## Endogenous peptides in wound fluid from Göttingen minipig partial-thickness wounds

Partial-thickness wounds on Göttingen minipigs were left uninfected or infected with Staphylococcus aureus or Pseudomonas aeruginosa and covered with polyurethane dressings. The dressings were collected 24 hours later and soaked to recover the wound fluid. The fluid was passed through a 30 kDa filter without any enzymatic digestion, so what was measured are naturally occurring peptides, mostly fragments left by proteolysis in the wound. The infected and uninfected wounds are combined here, and the proteins listed are the parents of those peptides.

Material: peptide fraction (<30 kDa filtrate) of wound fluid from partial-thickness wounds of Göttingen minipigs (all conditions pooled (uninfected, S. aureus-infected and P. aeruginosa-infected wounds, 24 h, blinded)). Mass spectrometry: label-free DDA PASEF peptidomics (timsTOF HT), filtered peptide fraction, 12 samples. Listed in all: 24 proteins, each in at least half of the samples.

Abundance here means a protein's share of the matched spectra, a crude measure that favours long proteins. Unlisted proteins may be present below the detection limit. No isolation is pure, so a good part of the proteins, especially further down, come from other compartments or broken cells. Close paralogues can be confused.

gene_or_accession,description,share (%),seen_in
P51524,Prophenin and tritrpticin precursor,41,12/12
A0A4X1SSQ4,Fibrinogen alpha chain,18,12/12
TMSB4,Thymosin beta-4,6.9,12/12
A0A4X1VK10,H15 domain-containing protein,5.9,12/12
H2BC9,Histone H2B,5.3,12/12
HBA,Hemoglobin subunit alpha,4.1,11/12
H2BC20,Histone H2B,3.1,12/12
F13A1,Coagulation factor XIII A chain,2.6,12/12
APOC3,Apolipoprotein C-III,1.6,11/12
PR39,Antibacterial protein PR-39,1.4,7/12
CFL1,Cofilin-1,1.2,12/12
A0A480RHT1,Complement C3,1.2,10/12
A0A8D0Z5W5,Fibrinogen beta chain,0.92,7/12
H2BC5,H2B clustered histone 5,0.72,10/12
TMSB10,Thymosin beta-10,0.7,7/12
SRGN,Serglycin,0.59,9/12
A0A8D1EMM5,Prothymosin alpha,0.4,9/12
HBB,Hemoglobin subunit beta,0.36,7/12
A0A480EWB1,Histone H1.1,0.31,7/12
VIM,Vimentin,0.3,8/12
FGG,Fibrinogen gamma chain,0.23,8/12
H1-10,H1.10 linker histone,0.23,6/12
ANXA1,Annexin A1,0.2,6/12
APOA1,Apolipoprotein A-I,0.2,6/12

A pig cathelicidin, the prophenin and tritrpticin precursor, leads the list, and a second one, PR-39, is also present. Together with serglycin and several histones, they point to a strong neutrophil contribution to the wound. Fibrinogen chains, coagulation factor XIII, complement C3, apolipoproteins and haemoglobin reflect plasma and blood leaking into the wound. The values are each protein's share of the identified peptide spectra, not absolute amounts. Because only the filtered peptide fraction was analysed, a protein's rank reflects how heavily it is broken down as well as how much of it is present.